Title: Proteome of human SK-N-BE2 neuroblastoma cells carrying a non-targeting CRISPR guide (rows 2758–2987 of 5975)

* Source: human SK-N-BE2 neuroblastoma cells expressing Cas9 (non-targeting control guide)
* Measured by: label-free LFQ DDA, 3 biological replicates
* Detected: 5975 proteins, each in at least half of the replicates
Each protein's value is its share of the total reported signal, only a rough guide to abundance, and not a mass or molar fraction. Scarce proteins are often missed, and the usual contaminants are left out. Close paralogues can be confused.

gene_name,accession,name,amount (ppm)
FAM114A2,Q9NRY5,Protein FAM114A2,36
TXLNG,Q9NUQ3,Gamma-taxilin,36
POLR3C,Q9BUI4,DNA-directed RNA polymerase III subunit RPC3,36
EFHD2,Q96C19,EF-hand domain-containing protein D2,36
AKAP13,Q12802,A-kinase anchor protein 13,36
SERPINB6,P35237,Serpin B6,36
OGA,O60502,Protein O-GlcNAcase,35
EIF2D,P41214,Eukaryotic translation initiation factor 2D,35
TMEM263,Q8WUH6,Transmembrane protein 263,35
DHPS,P49366,Deoxyhypusine synthase,35
LUZP1,Q86V48,Leucine zipper protein 1,35
ECE1,P42892,Endothelin-converting enzyme 1,35
ARHGEF1,Q92888,Rho guanine nucleotide exchange factor 1,35
APOOL,Q6UXV4,MICOS complex subunit MIC27,35
PRPF38B,Q5VTL8,Pre-mRNA-splicing factor 38B,35
COQ8A,Q8NI60,"Atypical kinase COQ8A, mitochondrial",35
RRAS2,P62070,Ras-related protein R-Ras2,35
CETN2,P41208,Centrin-2,35
ATP1B1,P05026,Sodium/potassium-transporting ATPase subunit beta-1,35
RAB35,Q15286,Ras-related protein Rab-35,35
TBC1D4,O60343,TBC1 domain family member 4,35
POGLUT1,Q8NBL1,Protein O-glucosyltransferase 1,35
DR1,Q01658,Protein Dr1,35
LTN1,O94822,E3 ubiquitin-protein ligase listerin,35
ABCB6,Q9NP58,ATP-binding cassette sub-family B member 6,35
ANKHD1,Q8IWZ3,Ankyrin repeat and KH domain-containing protein 1,35
RER1,O15258,Protein RER1,35
QSER1,Q2KHR3,Glutamine and serine-rich protein 1,35
C11orf96,Q7Z7L8,Uncharacterized protein C11orf96,35
RIOK1,Q9BRS2,Serine/threonine-protein kinase RIO1,35
TM9SF4,Q92544,Transmembrane 9 superfamily member 4,35
NSD3,Q9BZ95,Histone-lysine N-methyltransferase NSD3,35
CKAP2,Q8WWK9,Cytoskeleton-associated protein 2,35
UBA5,Q9GZZ9,Ubiquitin-like modifier-activating enzyme 5,35
FHOD1,Q9Y613,FH1/FH2 domain-containing protein 1,35
MRC2,Q9UBG0,C-type mannose receptor 2,35
MED4,Q9NPJ6,Mediator of RNA polymerase II transcription subunit 4,35
CHID1,Q9BWS9,Chitinase domain-containing protein 1,35
PGAP1,Q75T13,GPI inositol-deacylase,35
GNAI1,P63096,Guanine nucleotide-binding protein G(i) subunit alpha-1,35
GCSH,P23434,"Glycine cleavage system H protein, mitochondrial",35
MRRF,Q96E11,"Ribosome-recycling factor, mitochondrial",35
FOCAD,Q5VW36,Focadhesin,35
PEX14,O75381,Peroxisomal membrane protein PEX14,35
MRM3,Q9HC36,"rRNA methyltransferase 3, mitochondrial",35
RAB8A,P61006,Ras-related protein Rab-8A,35
ABRAXAS2,Q15018,BRISC complex subunit Abraxas 2,35
RBM33,Q96EV2,RNA-binding protein 33,35
RUFY1,Q96T51,RUN and FYVE domain-containing protein 1,35
MRPS18B,Q9Y676,Small ribosomal subunit protein mS40,35
EED,O75530,Polycomb protein EED,35
HDAC1,Q13547,Histone deacetylase 1,35
ELP3,Q9H9T3,Elongator complex protein 3,34
MRPL20,Q9BYC9,Large ribosomal subunit protein bL20m,34
VPS28,Q9UK41,Vacuolar protein sorting-associated protein 28 homolog,34
LAMTOR3,Q9UHA4,Ragulator complex protein LAMTOR3,34
NUDT9,Q9BW91,"ADP-ribose pyrophosphatase, mitochondrial",34
HLA-A,P04439,"HLA class I histocompatibility antigen, A alpha chain",34
HTATIP2,Q9BUP3,Protein HTATIP2,34
FCF1,Q9Y324,rRNA-processing protein FCF1 homolog,34
INTS11,Q5TA45,Integrator complex subunit 11,34
APEH,P13798,Acylamino-acid-releasing enzyme,34
ANXA1,P04083,Annexin A1,34
CIP2A,Q8TCG1,Protein CIP2A,34
PLPBP,O94903,Pyridoxal phosphate homeostasis protein,34
SPATS2,Q86XZ4,Spermatogenesis-associated serine-rich protein 2,34
USP48,Q86UV5,Ubiquitin carboxyl-terminal hydrolase 48,34
LLPH,Q9BRT6,Protein LLP homolog,34
GSN,P06396,Gelsolin,34
ERGIC1,Q969X5,Endoplasmic reticulum-Golgi intermediate compartment protein 1,34
XRCC4,Q13426,DNA repair protein XRCC4,34
CDC42EP3,Q9UKI2,Cdc42 effector protein 3,34
AAK1,Q2M2I8,AP2-associated protein kinase 1,34
ATAD2B,Q9ULI0,ATPase family AAA domain-containing protein 2B,34
MAP2K6,P52564,Dual specificity mitogen-activated protein kinase kinase 6,34
TFB1M,Q8WVM0,"Dimethyladenosine transferase 1, mitochondrial",34
SEC24A,O95486,Protein transport protein Sec24A,34
PIGS,Q96S52,GPI-anchor transamidase component PIGS,34
GFM2,Q969S9,"Ribosome-releasing factor 2, mitochondrial",34
TANC1,Q9C0D5,Protein TANC1,34
STT3B,Q8TCJ2,Dolichyl-diphosphooligosaccharide--protein glycosyltransferase subunit STT3B,34
EMC2,Q15006,ER membrane protein complex subunit 2,34
TENM3,Q9P273,Teneurin-3,34
MGA,Q8IWI9,MAX gene-associated protein,34
CPPED1,Q9BRF8,Serine/threonine-protein phosphatase CPPED1,34
SGPL1,O95470,Sphingosine-1-phosphate lyase 1,34
ATG3,Q9NT62,Ubiquitin-like-conjugating enzyme ATG3,34
MECP2,P51608,Methyl-CpG-binding protein 2,34
DHCR7,Q9UBM7,7-dehydrocholesterol reductase,34
MRPS6,P82932,Small ribosomal subunit protein bS6m,34
WASHC5,Q12768,WASH complex subunit 5,34
CHEK1,O14757,Serine/threonine-protein kinase Chk1,33
MRTFB,Q9ULH7,Myocardin-related transcription factor B,33
STIM1,Q13586,Stromal interaction molecule 1,33
GRIPAP1,Q4V328,GRIP1-associated protein 1,33
FNBP4,Q8N3X1,Formin-binding protein 4,33
CLCC1,Q96S66,Chloride channel CLIC-like protein 1,33
PBX1,P40424,Pre-B-cell leukemia transcription factor 1,33
PPIL3,Q9H2H8,Peptidyl-prolyl cis-trans isomerase-like 3,33
CTNNA2,P26232,Catenin alpha-2,33
INTS13,Q9NVM9,Integrator complex subunit 13,33
UBL4A,P11441,Ubiquitin-like protein 4A,33
ITPR1,Q14643,"Inositol 1,4,5-trisphosphate-gated calcium channel ITPR1",33
SLC2A1,P11166,"Solute carrier family 2, facilitated glucose transporter member 1",33
SPC24,K7EJH0,Kinetochore protein Spc24,33
MED15,Q96RN5,Mediator of RNA polymerase II transcription subunit 15,33
ANO6,Q4KMQ2,Anoctamin-6,33
USP24,Q9UPU5,Ubiquitin carboxyl-terminal hydrolase 24,33
EXOC7,Q9UPT5,Exocyst complex component 7,33
COA3,Q9Y2R0,"Cytochrome c oxidase assembly factor 3 homolog, mitochondrial",33
CDC23,Q9UJX2,Cell division cycle protein 23 homolog,33
HEATR3,Q7Z4Q2,HEAT repeat-containing protein 3,33
SYPL1,C9JYN0,Synaptophysin like 1,33
FAR1,Q8WVX9,Fatty acyl-CoA reductase 1,33
ZNF512B,Q96KM6,Zinc finger protein 512B,33
CREB1,P16220,Cyclic AMP-responsive element-binding protein 1,33
SREK1,Q8WXA9,Splicing regulatory glutamine/lysine-rich protein 1,33
SAAL1,Q96ER3,Protein SAAL1,33
STX6,O43752,Syntaxin-6,33
AKT1,P31749,RAC-alpha serine/threonine-protein kinase,33
MXRA8,Q9BRK3,Matrix remodeling-associated protein 8,33
MED12,Q93074,Mediator of RNA polymerase II transcription subunit 12,33
PNPO,Q9NVS9,Pyridoxine-5'-phosphate oxidase,33
DTD1,Q8TEA8,D-aminoacyl-tRNA deacylase 1,33
TBC1D10B,Q4KMP7,TBC1 domain family member 10B,33
ERCC3,P19447,General transcription and DNA repair factor IIH helicase/translocase subunit XPB,33
SMC5,Q8IY18,Structural maintenance of chromosomes protein 5,33
PRPSAP1,Q14558,Phosphoribosyl pyrophosphate synthase-associated protein 1,33
MYO9B,Q13459,Unconventional myosin-IXb,33
DNAJB6,O75190,DnaJ homolog subfamily B member 6,33
CAMSAP1,Q5T5Y3,Calmodulin-regulated spectrin-associated protein 1,33
NCBP2,P52298,Nuclear cap-binding protein subunit 2,33
MRPS18A,Q9NVS2,Large ribosomal subunit protein mL66,33
ARID4B,Q4LE39,AT-rich interactive domain-containing protein 4B,32
SPAG5,Q96R06,Sperm-associated antigen 5,32
YRDC,Q86U90,Threonylcarbamoyl-AMP synthase,32
SMAD1,Q15797,Mothers against decapentaplegic homolog 1,32
PINX1,Q96BK5,PIN2/TERF1-interacting telomerase inhibitor 1,32
REPS1,Q96D71,RalBP1-associated Eps domain-containing protein 1,32
CFDP1,Q9UEE9,Craniofacial development protein 1,32
EXOC1,Q9NV70,Exocyst complex component 1,32
LZIC,Q8WZA0,Protein LZIC,32
UBE4A,Q14139,Ubiquitin conjugation factor E4 A,32
PPP4C,P60510,Serine/threonine-protein phosphatase 4 catalytic subunit,32
LONRF2,Q1L5Z9,LON peptidase N-terminal domain and RING finger protein 2,32
POLR2I,P36954,DNA-directed RNA polymerase II subunit RPB9,32
NUDCD2,Q8WVJ2,NudC domain-containing protein 2,32
NOL8,Q76FK4,Nucleolar protein 8,32
NCAPD3,P42695,Condensin-2 complex subunit D3,32
GTF2B,Q00403,Transcription initiation factor IIB,32
GAK,O14976,Cyclin-G-associated kinase,32
XPR1,Q9UBH6,Solute carrier family 53 member 1,32
NOB1,Q9ULX3,RNA-binding protein NOB1,32
MRPS10,P82664,Small ribosomal subunit protein uS10m,32
MRPL48,Q96GC5,Large ribosomal subunit protein mL48,32
QTRT2,Q9H974,Queuine tRNA-ribosyltransferase accessory subunit 2,32
EXOSC7,Q15024,Exosome complex component RRP42,32
MRPL55,Q7Z7F7,Large ribosomal subunit protein mL55,32
CPSF4,O95639,Cleavage and polyadenylation specificity factor subunit 4,32
NDUFB3,O43676,NADH dehydrogenase [ubiquinone] 1 beta subcomplex subunit 3,32
GNA11,P29992,Guanine nucleotide-binding protein subunit alpha-11,32
SPATS2L,Q9NUQ6,SPATS2-like protein,32
OSBPL11,Q9BXB4,Oxysterol-binding protein-related protein 11,32
FNTA,P49354,Protein farnesyltransferase/geranylgeranyltransferase type-1 subunit alpha,32
NDUFB11,Q9NX14,"NADH dehydrogenase [ubiquinone] 1 beta subcomplex subunit 11, mitochondrial",32
SLX9,Q9NSI2,Ribosome biogenesis protein SLX9 homolog,32
ANAPC1,Q9H1A4,Anaphase-promoting complex subunit 1,32
TLN2,Q9Y4G6,Talin-2,32
THOC6,Q86W42,THO complex subunit 6,31
NT5DC2,Q9H857,5'-nucleotidase domain-containing protein 2,31
NCDN,Q9UBB6,Neurochondrin,31
UBE2G2,P60604,Ubiquitin-conjugating enzyme E2 G2,31
LACTB2,Q53H82,Endoribonuclease LACTB2,31
CHD3,Q12873,Chromodomain-helicase-DNA-binding protein 3,31
CAP2,P40123,Adenylyl cyclase-associated protein 2,31
PRPS2,P11908,Ribose-phosphate pyrophosphokinase 2,31
MACROD1,Q9BQ69,ADP-ribose glycohydrolase MACROD1,31
GTF2E1,P29083,General transcription factor IIE subunit 1,31
INPPL1,O15357,"Phosphatidylinositol 3,4,5-trisphosphate 5-phosphatase 2",31
GABARAPL2,P60520,Gamma-aminobutyric acid receptor-associated protein-like 2,31
COPS7A,Q9UBW8,COP9 signalosome complex subunit 7a,31
GLIPR2,Q9H4G4,Golgi-associated plant pathogenesis-related protein 1,31
COPG2,Q9UBF2,Coatomer subunit gamma-2,31
NACC1,Q96RE7,Nucleus accumbens-associated protein 1,31
LANCL2,Q9NS86,LanC-like protein 2,31
GPSM1,Q86YR5,G-protein-signaling modulator 1,31
TBCC,Q15814,Tubulin-specific chaperone C,31
PPHLN1,Q8NEY8,Periphilin-1,31
DUSP12,Q9UNI6,Dual specificity protein phosphatase 12,31
STAU2,Q9NUL3,Double-stranded RNA-binding protein Staufen homolog 2,31
NT5C2,P49902,Cytosolic purine 5'-nucleotidase,31
GPATCH8,Q9UKJ3,G patch domain-containing protein 8,31
SPECC1L,Q69YQ0,Cytospin-A,31
MTA3,Q9BTC8,Metastasis-associated protein MTA3,31
TACC3,Q9Y6A5,Transforming acidic coiled-coil-containing protein 3,31
AP2S1,P53680,AP-2 complex subunit sigma,31
CRIP1,P50238,Cysteine-rich protein 1,31
UPF2,Q9HAU5,Regulator of nonsense transcripts 2,31
PPP1R2/PPP1R2B,P41236,Protein phosphatase inhibitor 2,31
ARMCX3,Q9UH62,Armadillo repeat-containing X-linked protein 3,31
HMG20A,Q9NP66,High mobility group protein 20A,31
ERAP1,Q9NZ08,Endoplasmic reticulum aminopeptidase 1,31
CIAO2B,Q9Y3D0,Cytosolic iron-sulfur assembly component 2B,31
PYGL,P06737,"Glycogen phosphorylase, liver form",31
MTERF3,Q96E29,"Transcription termination factor 3, mitochondrial",31
TTK,P33981,Dual specificity protein kinase TTK,31
ARVCF,O00192,Splicing regulator ARVCF,30
GTPBP6,O43824,Putative GTP-binding protein 6,30
TMT1A,Q9H8H3,Thiol S-methyltransferase TMT1A,30
DAXX,Q9UER7,Death domain-associated protein 6,30
METTL1,Q9UBP6,tRNA (guanine-N(7)-)-methyltransferase,30
ADPRS,Q9NX46,ADP-ribosylhydrolase ARH3,30
VPS4A,Q9UN37,Vacuolar protein sorting-associated protein 4A,30
TAF6,P49848,Transcription initiation factor TFIID subunit 6,30
CHP1,Q99653,Calcineurin B homologous protein 1,30
BABAM2,Q9NXR7,BRISC and BRCA1-A complex member 2,30
TIMM8B,Q9Y5J9,Mitochondrial import inner membrane translocase subunit Tim8 B,30
VPS33A,Q96AX1,Vacuolar protein sorting-associated protein 33A,30
H2AC20/H2AC18,Q16777,Histone H2A type 2-C,30
GMPR2,Q9P2T1,GMP reductase 2,30
QPRT,Q15274,Nicotinate-nucleotide pyrophosphorylase [carboxylating],30
WDFY1,Q8IWB7,WD repeat and FYVE domain-containing protein 1,30
POLR2J/POLR2J3/POLR2J2,P52435,DNA-directed RNA polymerase II subunit RPB11-a,30
HELZ,P42694,Probable helicase with zinc finger domain,30
MYCBP2,O75592,E3 ubiquitin-protein ligase MYCBP2,30
ABHD12,Q8N2K0,Lysophosphatidylserine lipase ABHD12,30
ZNF687,Q8N1G0,Zinc finger protein 687,30
FANCD2,Q9BXW9,Fanconi anemia group D2 protein,30
DHCR24,Q15392,Delta(24)-sterol reductase,30
TEAD1,P28347,Transcriptional enhancer factor TEF-1,30